# lact-4 Beta-LACTamase domain containing, Caenorhabditis elegans

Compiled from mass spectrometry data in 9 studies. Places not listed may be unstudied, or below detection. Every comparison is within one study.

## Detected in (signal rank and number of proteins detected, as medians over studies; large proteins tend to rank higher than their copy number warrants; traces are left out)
- whole organism | no. 2700 of 4200 (2 studies, 1800 to 3500)
- whole body | no. 3300 of 5100 (2 studies, 3300 to 3400)
- young adult | no. 3400 of 5200 (2 studies, 3300 to 3600)
- whole animal | no. 3800 of 6000 (1 study)

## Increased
- whole adult Caenorhabditis elegans worms fed E. coli HT115 | adult day 12 vs adult day 2, both control RNAi | 1.5× (n=5)

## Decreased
- whole L1 larvae of Caenorhabditis elegans (wild type N2) | UV-B (60 mJ/cm2, 6 h) vs mock treatment | 1.5× (n=5)
- whole L1 larvae of Caenorhabditis elegans lin-52(n771) mutants | UV-B (60 mJ/cm2, 6 h) vs mock treatment | 2× (n=5)

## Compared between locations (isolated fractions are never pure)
- Caenorhabditis elegans | gonad vs intestine, tissue pooled from five worms | quantified only in intestine, 5 worms (n=4)